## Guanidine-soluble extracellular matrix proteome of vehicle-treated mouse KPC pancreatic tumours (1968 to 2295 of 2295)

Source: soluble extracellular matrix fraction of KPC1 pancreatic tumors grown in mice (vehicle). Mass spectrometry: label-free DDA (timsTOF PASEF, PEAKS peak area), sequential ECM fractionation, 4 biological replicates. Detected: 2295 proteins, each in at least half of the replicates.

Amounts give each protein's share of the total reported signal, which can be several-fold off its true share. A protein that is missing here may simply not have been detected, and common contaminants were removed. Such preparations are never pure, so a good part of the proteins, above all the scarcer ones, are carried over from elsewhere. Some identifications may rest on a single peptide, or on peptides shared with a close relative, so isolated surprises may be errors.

symbol,protein,amount (ppm),usual location
Tmem11,"Transmembrane protein 11, mitochondrial",2,mitochondrion
Dok3,Docking protein 3,2,cytoplasm and cell membrane
Phax,Phosphorylated adapter RNA export protein,2,nucleus and nucleoplasm
Fnbp1l,Formin-binding protein 1-like,2,cytoplasm and cytoskeleton
Fgd3,"FYVE, RhoGEF and PH domain-containing protein 3",2,cytoplasm and cytoskeleton
Elp1,Elongator complex protein 1,2,cytoplasm and nucleus
Grsf1,G-rich sequence factor 1,2,mitochondrion
Plod2,"Procollagen-lysine,2-oxoglutarate 5-dioxygenase 2",2,rough endoplasmic reticulum membrane
Ccnd1,G1/S-specific cyclin-D1,2,nucleus and cytoplasm
Hccs,Holocytochrome c-type synthase,2,mitochondrion and membrane
Erbin,Erbin,2,cell junction and hemidesmosome
Pdlim2,PDZ and LIM domain protein 2,2,cytoplasm and cytoskeleton
Wrnip1,ATPase WRNIP1,2,nucleus and cytoplasm
Inava,Innate immunity activator protein,1.9,nucleus and cytoplasm
Pepd,Xaa-Pro dipeptidase,1.9,
Cxxc1,CXXC-type zinc finger protein 1,1.9,nucleus
Ankrd28,Serine/threonine-protein phosphatase 6 regulatory ankyrin repeat subunit A,1.9,nucleus and nucleoplasm
Cops5,COP9 signalosome complex subunit 5,1.9,cytoplasm and cytosol
Bcap31,B-cell receptor-associated protein 31,1.9,endoplasmic reticulum
Prg2,Bone marrow proteoglycan,1.9,secreted
Sptb,"Spectrin beta chain, erythrocytic",1.9,cytoplasm and cytoskeleton
Rangap1,Ran GTPase-activating protein 1,1.9,cytoplasm and nucleus
Itih5,Inter-alpha-trypsin inhibitor heavy chain H5,1.9,secreted
Vcpip1,Deubiquitinating protein VCPIP1,1.9,nucleus and cytoplasm
Golga1,Golgin subfamily A member 1,1.9,Golgi and cytoplasmic vesicle
Rab11fip5,Rab11 family-interacting protein 5,1.9,cytoplasm and recycling endosome membrane
Pgam5,"Serine/threonine-protein phosphatase PGAM5, mitochondrial",1.9,mitochondrion
Pycr3,Pyrroline-5-carboxylate reductase 3,1.9,cytoplasm
Dnajb1,DnaJ homolog subfamily B member 1,1.9,cytoplasm and nucleus
Rabep1,Rab GTPase-binding effector protein 1,1.8,cytoplasm and early endosome
Rprd1b,Regulation of nuclear pre-mRNA domain-containing protein 1B,1.8,nucleus
Il1rn,Interleukin-1 receptor antagonist protein,1.8,secreted and cytoplasm
Mrpl45,Large ribosomal subunit protein mL45,1.8,mitochondrion
Nacc1,Nucleus accumbens-associated protein 1,1.8,nucleus and cytoplasm
Nt5c,"5'(3')-deoxyribonucleotidase, cytosolic type",1.8,cytoplasm
Atp6v0c,V-type proton ATPase 16 kDa proteolipid subunit c,1.8,cytoplasmic vesicle and clathrin-coated vesicle membrane
Ndufb4,NADH dehydrogenase [ubiquinone] 1 beta subcomplex subunit 4,1.8,mitochondrion
Ankrd44,Serine/threonine-protein phosphatase 6 regulatory ankyrin repeat subunit B,1.8,
Fcho2,F-BAR domain only protein 2,1.8,membrane and clathrin-coated pit
Syne1,Nesprin-1,1.8,nucleus and cytoplasm
Pklr,Pyruvate kinase PKLR,1.8,
Bckdha,"2-oxoisovalerate dehydrogenase subunit alpha, mitochondrial",1.7,mitochondrion
Ssr3,Translocon-associated protein subunit gamma,1.7,endoplasmic reticulum
Gatd3,"Glutamine amidotransferase-like class 1 domain-containing protein 3, mitochondrial",1.7,mitochondrion
Serpina10,Protein Z-dependent protease inhibitor,1.7,secreted
Ebp,"3-beta-hydroxysteroid-Delta(8),Delta(7)-isomerase",1.7,endoplasmic reticulum and nucleus
Akap12,A-kinase anchor protein 12,1.7,cytoplasm and cytoskeleton
Ralb,Ras-related protein Ral-B,1.7,cell membrane and midbody
Gclm,Glutamate--cysteine ligase regulatory subunit,1.7,
Akap1,"A-kinase anchor protein 1, mitochondrial",1.7,mitochondrion and endoplasmic reticulum
Prmt5,Protein arginine N-methyltransferase 5,1.7,cytoplasm and nucleus
Acp1,Low molecular weight phosphotyrosine protein phosphatase,1.7,cytoplasm
Nup93,Nuclear pore complex protein Nup93,1.7,nucleus and nuclear pore complex
Rnf214,RING finger protein 214,1.7,
Pafah1b2,Platelet-activating factor acetylhydrolase IB subunit alpha2,1.7,cytoplasm
Gtf2f1,General transcription factor IIF subunit 1,1.6,nucleus
Mapkapk2,MAP kinase-activated protein kinase 2,1.6,cytoplasm and nucleus
Rpf2,Ribosome production factor 2 homolog,1.6,nucleus and nucleolus
C1qc,Complement C1q subcomponent subunit C,1.6,secreted and cell surface
Snrpa1,U2 small nuclear ribonucleoprotein A',1.6,nucleus
Tia1,Cytotoxic granule associated RNA binding protein TIA1,1.6,nucleus and cytoplasm
Mfap1b,Microfibrillar-associated protein 1B,1.6,nucleus
Appl1,DCC-interacting protein 13-alpha,1.6,early endosome membrane and nucleus
Myh14,Myosin-14,1.6,
Nrap,Nebulin-related-anchoring protein,1.6,
Stk24,Serine/threonine-protein kinase 24,1.6,cytoplasm and nucleus
Myo5b,Unconventional myosin-Vb,1.6,cytoplasm
Mylk,"Myosin light chain kinase, smooth muscle",1.6,cytoplasm and cell projection
Cavin3,Caveolae-associated protein 3,1.6,cytoplasm and cytosol
Setd7,Histone-lysine N-methyltransferase SETD7,1.6,nucleus and chromosome
Mrps12,Small ribosomal subunit protein uS12m,1.6,mitochondrion
Ptpn11,Tyrosine-protein phosphatase non-receptor type 11,1.6,cytoplasm
Hmgcs1,"Hydroxymethylglutaryl-CoA synthase, cytoplasmic",1.5,cytoplasm
Ltv1,Protein LTV1 homolog,1.5,
Lims1,LIM and senescent cell antigen-like-containing domain protein 1,1.5,cell junction and focal adhesion
Parp3,Protein mono-ADP-ribosyltransferase PARP3,1.5,nucleus and chromosome
Bloc1s2,Biogenesis of lysosome-related organelles complex 1 subunit 2,1.5,cytoplasm and cytoskeleton
Nubp2,Cytosolic Fe-S cluster assembly factor NUBP2,1.5,nucleus and cytoplasm
Nob1,RNA-binding protein NOB1,1.5,nucleus
Col11a2,Collagen alpha-2(XI) chain,1.5,secreted and extracellular space
Gatd1,Glutamine amidotransferase-like class 1 domain-containing protein 1,1.5,secreted and early endosome
Lrba,Lipopolysaccharide-responsive and beige-like anchor protein,1.5,cell membrane and endoplasmic reticulum
Nasp,Nuclear autoantigenic sperm protein,1.5,cytoplasm and nucleus
Epb41,Protein 4.1,1.5,nucleus and cytoplasm
Chmp1b1,Charged multivesicular body protein 1B1,1.5,cytoplasm and cytosol
Isyna1,Inositol-3-phosphate synthase 1,1.5,cytoplasm
Nup160,Nuclear pore complex protein Nup160,1.5,nucleus and nuclear pore complex
Notch2,Neurogenic locus notch homolog protein 2,1.5,cell membrane and nucleus
Hgh1,Protein HGH1 homolog,1.5,
Map1s,Microtubule-associated protein 1S,1.5,nucleus and cytoplasm
Tns2,Tensin-2,1.5,cell junction and focal adhesion
Apoe,Apolipoprotein E,1.4,secreted and extracellular space
Nt5c3a,Cytosolic 5'-nucleotidase 3A,1.4,cytoplasm
Nol8,Nucleolar protein 8,1.4,nucleus and nucleolus
Pdcd5,Programmed cell death protein 5,1.4,
Kcmf1,E3 ubiquitin-protein ligase KCMF1,1.4,cytoplasm and late endosome
Prpf39,Pre-mRNA-processing factor 39,1.4,nucleus
Scaf8,SR-related and CTD-associated factor 8,1.4,nucleus
Zc3h13,Zinc finger CCCH domain-containing protein 13,1.4,nucleus and nucleoplasm
Dnajc3,DnaJ homolog subfamily C member 3,1.4,endoplasmic reticulum
Ehbp1l1,EH domain-binding protein 1-like protein 1,1.4,endosome and recycling endosome
Capn2,Calpain-2 catalytic subunit,1.4,cytoplasm and cell membrane
Jmjd6,Bifunctional arginine demethylase and lysyl-hydroxylase JMJD6,1.4,nucleus and nucleoplasm
Trip12,E3 ubiquitin-protein ligase TRIP12,1.4,nucleus and nucleoplasm
Hmga1,High mobility group protein HMG-I/HMG-Y,1.4,nucleus and chromosome
Pdgfc,Platelet-derived growth factor C,1.4,cytoplasm and cytosol
Mtcl1,Microtubule cross-linking factor 1,1.4,lateral cell membrane and apical cell membrane
Cdc16,Cell division cycle protein 16 homolog,1.4,
Kif3b,Kinesin-like protein KIF3B,1.4,cytoplasm and cytoskeleton
Map3k20,Mitogen-activated protein kinase kinase kinase 20,1.4,cytoplasm and nucleus
Stk38,Serine/threonine-protein kinase 38,1.3,nucleus and cytoplasm
Rap2b,Ras-related protein Rap-2b,1.3,recycling endosome membrane
Tprn,Taperin,1.3,cell projection and stereocilium
M6pr,Cation-dependent mannose-6-phosphate receptor,1.3,lysosome
Pfkm,"ATP-dependent 6-phosphofructokinase, muscle type",1.3,cytoplasm and cell projection
Rrp8,Ribosomal RNA-processing protein 8,1.3,nucleus and nucleolus
Ccdc51,Mitochondrial potassium channel,1.3,mitochondrion
Tmlhe,"Trimethyllysine dioxygenase, mitochondrial",1.3,mitochondrion
Asf1a,Histone chaperone ASF1A,1.3,nucleus and chromosome
Exosc4,Exosome complex component RRP41,1.3,cytoplasm and nucleus
Arhgap45,Rho GTPase-activating protein 45,1.3,cytoplasm and cell projection
Meaf6,Chromatin modification-related protein MEAF6,1.3,nucleus and nucleolus
Stub1,E3 ubiquitin-protein ligase CHIP,1.3,cytoplasm and nucleus
Arhgef6,Rho guanine nucleotide exchange factor 6,1.3,cell projection and lamellipodium
Timm44,Mitochondrial import inner membrane translocase subunit TIM44,1.3,mitochondrion
Rbm19,Probable RNA-binding protein 19,1.3,nucleus and nucleolus
Sel1l,Protein sel-1 homolog 1,1.3,endoplasmic reticulum
Pin1,Peptidyl-prolyl cis-trans isomerase NIMA-interacting 1,1.3,nucleus and cytoplasm
Ostf1,Osteoclast-stimulating factor 1,1.3,cytoplasm
Hip1,Huntingtin-interacting protein 1,1.3,cytoplasm and nucleus
Clec11a,C-type lectin domain family 11 member A,1.3,cytoplasm and secreted
Brd7,Bromodomain-containing protein 7,1.3,nucleus and chromosome
Ciapin1,Anamorsin,1.2,cytoplasm and nucleus
Rtf1,RNA polymerase-associated protein RTF1 homolog,1.2,nucleus and nucleoplasm
Lamtor5,Ragulator complex protein LAMTOR5,1.2,lysosome and cytoplasm
Dock11,Dedicator of cytokinesis protein 11,1.2,
Mapre2,Microtubule-associated protein RP/EB family member 2,1.2,cytoplasm and cytoskeleton
Med29,Mediator of RNA polymerase II transcription subunit 29,1.2,nucleus
Arl8a,ADP-ribosylation factor-like protein 8A,1.2,late endosome membrane and lysosome
Mrpl2,Large ribosomal subunit protein uL2m,1.2,mitochondrion
Sec61a1,Protein transport protein Sec61 subunit alpha isoform 1,1.2,endoplasmic reticulum
Ifi202,Interferon-activable protein 202,1.2,cytoplasm and nucleus
Unc119b,Protein unc-119 homolog B,1.2,cell projection and cilium
Atg3,Ubiquitin-like-conjugating enzyme ATG3,1.2,cytoplasm
Inppl1,"Phosphatidylinositol 3,4,5-trisphosphate 5-phosphatase 2",1.2,cytoplasm and cytosol
Tfip11,Tuftelin-interacting protein 11,1.2,cytoplasm and nucleus
Micall2,MICAL-like protein 2,1.1,cell membrane and cell junction
Mrpl57,Large ribosomal subunit protein mL63,1.1,mitochondrion
Atg7,Ubiquitin-like modifier-activating enzyme ATG7,1.1,cytoplasm and preautophagosomal structure
Rab5b,Ras-related protein Rab-5B,1.1,cell membrane and early endosome membrane
Mak16,Protein MAK16 homolog,1.1,nucleus and nucleolus
Col8a1,Collagen alpha-1(VIII) chain,1.1,secreted and extracellular space
Taok1,Serine/threonine-protein kinase TAO1,1.1,cytoplasm
Peak1,Inactive tyrosine-protein kinase PEAK1,1.1,cytoplasm and cytoskeleton
Apobr,Apolipoprotein B receptor,1.1,cell membrane
Nptn,Neuroplastin,1.1,cell membrane and postsynaptic density
Apbb2,Amyloid beta precursor protein binding family B member 2,1.1,endoplasmic reticulum and Golgi
Kdm2a,Lysine-specific demethylase 2A,1.1,nucleus and nucleoplasm
Spon1,Spondin-1,1.1,secreted and extracellular space
Ate1,Arginyl-tRNA--protein transferase 1,1.1,nucleus and cytoplasm
Tsnax,Translin-associated protein X,1.1,cytoplasm and perinuclear region
Cdkn2b,Cyclin-dependent kinase 4 inhibitor B,1.1,
Dst,Dystonin,1.1,cytoplasm and cytoskeleton
H2-Eb1,"H-2 class II histocompatibility antigen, I-E beta chain",1.1,membrane
Col25a1,Collagen alpha-1(XXV) chain,1.1,membrane
Gcn1,Stalled ribosome sensor GCN1,1.1,cytoplasm
Kif3a,Kinesin-like protein KIF3A,1,cytoplasm and cytoskeleton
Gtf2e1,General transcription factor IIE subunit 1,1,nucleus
Git2,ARF GTPase-activating protein GIT2,1,
Nufip2,FMR1-interacting protein NUFIP2,1,nucleus and cytoplasm
Pkn2,Serine/threonine-protein kinase N2,1,cytoplasm and nucleus
Sp3,Transcription factor Sp3,1,nucleus and pml body
Pitpna,Phosphatidylinositol transfer protein alpha isoform,1,cytoplasm and nucleus
Tbl3,Transducin beta-like protein 3,1,nucleus and nucleolus
Adgrg2,Adhesion G-protein coupled receptor G2,1,apical cell membrane
Lpl,Lipoprotein lipase,1,cell membrane and secreted
Med8,Mediator of RNA polymerase II transcription subunit 8,1,nucleus
Ldlr,Low-density lipoprotein receptor,1,cell membrane and membrane
Adgrg3,Adhesion G protein-coupled receptor G3,1,cell membrane
Olfml2b,Olfactomedin-like protein 2B,1,secreted
Ofd1,Centriole and centriolar satellite protein OFD1,1,cytoplasm and cytoskeleton
Cox7a2l,"Cytochrome c oxidase subunit 7A2-like, mitochondrial",0.99,mitochondrion
Ankrd10,Ankyrin repeat domain-containing protein 10,0.98,
Fermt3,Fermitin family homolog 3,0.98,cell projection and podosome
Atox1,Copper transport protein ATOX1,0.98,
Znf800,Zinc finger protein 800,0.97,nucleus
Rab11b,Ras-related protein Rab-11B,0.97,recycling endosome membrane and cytoplasmic vesicle
Ccdc186,Coiled-coil domain-containing protein 186,0.96,
H2-Aa,"H-2 class II histocompatibility antigen, A-U alpha chain",0.96,membrane
Rfc4,Replication factor C subunit 4,0.96,nucleus
F10,Coagulation factor X,0.95,secreted
Raf1,RAF proto-oncogene serine/threonine-protein kinase,0.95,cytoplasm and cell membrane
Slc25a1,"Tricarboxylate transport protein, mitochondrial",0.95,mitochondrion
Wdr18,WD repeat-containing protein 18,0.94,nucleus and nucleolus
Prpf3,U4/U6 small nuclear ribonucleoprotein Prp3,0.94,nucleus
Efl1,Elongation factor-like GTPase 1,0.93,
Mrpl23,Large ribosomal subunit protein uL23m,0.92,mitochondrion
Arl1,ADP-ribosylation factor-like protein 1,0.92,Golgi and membrane
Psma3,Proteasome subunit alpha type-3,0.92,cytoplasm and nucleus
Magi1,"Membrane-associated guanylate kinase, WW and PDZ domain-containing protein 1",0.92,cytoplasm and cell membrane
Gnl2,Nucleolar GTP-binding protein 2,0.91,nucleus and nucleolus
Syne2,Nesprin-2,0.9,nucleus and sarcoplasmic reticulum membrane
Ighv1-84,Immunoglobulin heavy variable 1-84,0.9,
Tle5,TLE family member 5,0.89,nucleus
Pbrm1,Protein polybromo-1,0.89,nucleus
Trmt112,Multifunctional methyltransferase subunit TRM112-like protein,0.89,nucleus and nucleoplasm
Akr1c13,Aldo-keto reductase family 1 member C13,0.87,
Tmed4,Transmembrane emp24 domain-containing protein 4,0.87,endoplasmic reticulum
Mapk8ip3,C-Jun-amino-terminal kinase-interacting protein 3,0.87,cytoplasm and Golgi
Sike1,Suppressor of IKBKE 1,0.86,cytoplasm
Lsm8,U6 snRNA-associated Sm-like protein LSm8,0.85,nucleus
Nat10,RNA cytidine acetyltransferase,0.85,nucleus and nucleolus
Dclk1,Serine/threonine-protein kinase DCLK1,0.85,
Rnf114,E3 ubiquitin-protein ligase RNF114,0.84,cytoplasm and nucleus
Ythdf1,YTH domain-containing family protein 1,0.84,cytoplasm and p-body
Stt3b,Dolichyl-diphosphooligosaccharide--protein glycosyltransferase subunit STT3B,0.83,endoplasmic reticulum
Serpine1,Plasminogen activator inhibitor 1,0.83,secreted
Znf354c,Zinc finger protein 354C,0.83,nucleus and cytoplasm
Keap1,Kelch-like ECH-associated protein 1,0.82,cytoplasm and nucleus
Taf5,Transcription initiation factor TFIID subunit 5,0.82,nucleus
Crnkl1,Crooked neck-like protein 1,0.81,nucleus
Glul,Glutamine synthetase,0.81,cytoplasm and cytosol
Cdk12,Cyclin-dependent kinase 12,0.81,nucleus
Mlf2,Myeloid leukemia factor 2,0.8,cytoplasm and nucleus
Lsm2,U6 snRNA-associated Sm-like protein LSm2,0.79,nucleus
Nelfe,Negative elongation factor E,0.78,nucleus and chromosome
Kpna6,Importin subunit alpha-7,0.78,cytoplasm
Pih1d1,PIH1 domain-containing protein 1,0.77,nucleus
Ptk2b,Protein-tyrosine kinase 2-beta,0.76,cytoplasm and perinuclear region
Wdr43,WD repeat-containing protein 43,0.76,nucleus and nucleolus
Card9,Caspase recruitment domain-containing protein 9,0.74,cytoplasm
Sin3a,Paired amphipathic helix protein Sin3a,0.74,nucleus and nucleolus
Cirbp,Cold-inducible RNA-binding protein,0.73,nucleus and nucleoplasm
Vma22,Vacuolar ATPase assembly protein VMA22,0.73,endosome and lysosome
Eif4e2,Eukaryotic translation initiation factor 4E type 2,0.73,cytoplasm and p-body
Sco2,"Protein SCO2 homolog, mitochondrial",0.73,mitochondrion
Cert1,Ceramide transfer protein,0.72,cytoplasm and Golgi
Ston1,Stonin-1,0.72,cytoplasm and membrane
Mmrn2,Multimerin-2,0.71,secreted and extracellular space
Arl2,ADP-ribosylation factor-like protein 2,0.71,mitochondrion and cytoplasm
Zswim8,Zinc finger SWIM domain-containing protein 8,0.7,cytoplasm and cytosol
Mrps21,Small ribosomal subunit protein bS21m,0.69,mitochondrion
Slc7a6os,Probable RNA polymerase II nuclear localization protein SLC7A6OS,0.69,cytoplasm and nucleus
Cep170b,Centrosomal protein of 170 kDa protein B,0.69,cytoplasm and cytoskeleton
Prkab1,5'-AMP-activated protein kinase subunit beta-1,0.68,
Mrpl15,Large ribosomal subunit protein uL15m,0.68,mitochondrion
Ddx54,ATP-dependent RNA helicase DDX54,0.68,nucleus and nucleolus
Pdzd8,PDZ domain-containing protein 8,0.68,endoplasmic reticulum
Dcaf13,DDB1- and CUL4-associated factor 13,0.68,nucleus and nucleolus
RtcA,RNA 3'-terminal phosphate cyclase,0.67,nucleus and nucleoplasm
Sema3e,Semaphorin-3E,0.67,secreted
Fbxw8,F-box/WD repeat-containing protein 8,0.66,cytoplasm and perinuclear region
Stk10,Serine/threonine-protein kinase 10,0.65,cell membrane
Ehmt2,Histone-lysine N-methyltransferase EHMT2,0.65,nucleus and chromosome
Zbp1,Z-DNA-binding protein 1,0.64,cytoplasm and nucleus
Cwc22,Pre-mRNA-splicing factor CWC22 homolog,0.64,nucleus
Txndc9,Thioredoxin domain-containing protein 9,0.63,cytoplasm and nucleus
Carmil1,F-actin-uncapping protein LRRC16A,0.63,cytoplasm and cytoskeleton
Cebpb,CCAAT/enhancer-binding protein beta,0.62,nucleus and cytoplasm
Mff,Mitochondrial fission factor,0.61,mitochondrion and peroxisome
Ripk3,Receptor-interacting serine/threonine-protein kinase 3,0.61,cytoplasm and cytosol
Adar,Double-stranded RNA-specific adenosine deaminase,0.6,cytoplasm and nucleus
Mrps9,Small ribosomal subunit protein uS9m,0.6,mitochondrion
Msto1,Protein misato homolog 1,0.59,mitochondrion and cytoplasm
Pdia5,Protein disulfide-isomerase A5,0.59,endoplasmic reticulum
Coro7,Coronin-7,0.59,Golgi and cytoplasmic vesicle
Rsrc2,Arginine/serine-rich coiled-coil protein 2,0.58,
Ube3a,Ubiquitin-protein ligase E3A,0.58,cytoplasm and nucleus
Cdkn2aip,CDKN2A-interacting protein,0.57,nucleus and nucleoplasm
Grwd1,Glutamate-rich WD repeat-containing protein 1,0.56,nucleus and nucleolus
Ubr5,E3 ubiquitin-protein ligase UBR5,0.56,nucleus and cytoplasm
Sec61b,Protein transport protein Sec61 subunit beta,0.55,endoplasmic reticulum
Arl3,ADP-ribosylation factor-like protein 3,0.55,Golgi and cytoplasm
Setd2,Histone-lysine N-methyltransferase SETD2,0.53,nucleus and chromosome
Hint2,Adenosine 5'-monophosphoramidase HINT2,0.52,mitochondrion
Patj,InaD-like protein,0.52,cell junction and tight junction
Mia3,Transport and Golgi organization protein 1 homolog,0.52,endoplasmic reticulum
Golt1b,Vesicle transport protein GOT1B,0.51,Golgi
As3mt,Arsenite methyltransferase,0.5,cytoplasm and cytosol
Dsc2,Desmocollin-2,0.5,cell membrane and cell junction
Mcrip1,Mapk-regulated corepressor-interacting protein 1,0.48,nucleus and cytoplasm
Oxr1,Oxidation resistance protein 1,0.47,mitochondrion and nucleus
Med28,Mediator of RNA polymerase II transcription subunit 28,0.46,nucleus and cytoplasm
Raver1,Ribonucleoprotein PTB-binding 1,0.46,nucleus and cytoplasm
Rab18,Ras-related protein Rab-18,0.46,endoplasmic reticulum and Golgi
Trmt1,tRNA (guanine(26)-N(2))-dimethyltransferase,0.45,mitochondrion and nucleus
Ube2m,NEDD8-conjugating enzyme Ubc12,0.45,
Dlg1,Disks large homolog 1,0.44,cell membrane and basolateral cell membrane
Eif4g3,Eukaryotic translation initiation factor 4 gamma 3,0.44,
Higd1a,"HIG1 domain family member 1A, mitochondrial",0.43,mitochondrion
Wdr74,WD repeat-containing protein 74,0.42,nucleus and nucleolus
Mnat1,CDK-activating kinase assembly factor MAT1,0.42,nucleus
Aaas,Aladin,0.41,nucleus and nuclear pore complex
Ptk2,Focal adhesion kinase 1,0.4,cell junction and focal adhesion
Itpr3,"Inositol 1,4,5-trisphosphate-gated calcium channel ITPR3",0.39,endoplasmic reticulum and cytoplasmic vesicle
Arhgap17,Rho GTPase-activating protein 17,0.39,membrane and cytoplasm
Rassf2,Ras association domain-containing protein 2,0.39,nucleus and cytoplasm
Fam114a1,Protein Noxp20,0.38,cytoplasm
Cep135,Centrosomal protein of 135 kDa,0.38,cytoplasm and cytoskeleton
Med22,Mediator of RNA polymerase II transcription subunit 22,0.38,nucleus
Setd1a,Histone-lysine N-methyltransferase SETD1A,0.37,nucleus and chromosome
Znf740,Zinc finger protein 740,0.37,nucleus
Ubxn7,UBX domain-containing protein 7,0.37,nucleus
Snx3,Sorting nexin-3,0.36,early endosome and cytoplasmic vesicle
Uck2,Uridine-cytidine kinase 2,0.34,
Nfkbie,NF-kappa-B inhibitor epsilon,0.34,cytoplasm
Plpbp,Pyridoxal phosphate homeostasis protein,0.32,
Trim65,E3 ubiquitin-protein ligase TRIM65,0.32,cytoplasm
Frmd4a,FERM domain-containing protein 4A,0.31,cytoplasm and cytoskeleton
Slc4a1,Band 3 anion transport protein,0.3,cell membrane and basolateral cell membrane
Gak,Cyclin-G-associated kinase,0.29,cytoplasm and perinuclear region
Mpp7,MAGUK p55 subfamily member 7,0.29,membrane and lateral cell membrane
Hspa1l,Heat shock 70 kDa protein 1-like,0.29,
Dek,Protein DEK,0.28,nucleus
Colec12,Collectin-12,0.28,membrane
Plcg2,"1-phosphatidylinositol 4,5-bisphosphate phosphodiesterase gamma-2",0.27,membrane raft
Dera,Deoxyribose-phosphate aldolase,0.27,cytoplasm and cytoplasmic granule
Utp15,U3 small nucleolar RNA-associated protein 15 homolog,0.25,nucleus and nucleolus
Usp14,Ubiquitin carboxyl-terminal hydrolase 14,0.25,cytoplasm and cell membrane
Fam162a,Protein FAM162A,0.22,mitochondrion
Kirrel1,Kin of IRRE-like protein 1,0.21,cell membrane
Agfg2,Arf-GAP domain and FG repeat-containing protein 2,0.21,
Creb1,Cyclic AMP-responsive element-binding protein 1,0.2,nucleus
Xaf1,XIAP-associated factor 1,0.19,cytoplasm and nucleus
Prune1,Exopolyphosphatase PRUNE1,0.19,cytoplasm and nucleus
Suz12,Polycomb protein Suz12,0.19,nucleus and chromosome
Psmd10,26S proteasome non-ATPase regulatory subunit 10,0.18,cytoplasm and nucleus
Aldh1b1,"Aldehyde dehydrogenase X, mitochondrial",0.16,mitochondrion